LOC100154047 Peptidase S1 domain-containing protein, Sus scrofa [A0A287BDI2]

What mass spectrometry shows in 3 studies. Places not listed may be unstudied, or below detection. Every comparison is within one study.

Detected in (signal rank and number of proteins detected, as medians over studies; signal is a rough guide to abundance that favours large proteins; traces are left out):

lung [no. 1700 of 6100 (1 study)]
airway leukocytes [no. 1100 of 2400 (1 study)]
lung [no. 1800 of 4600 (1 study)]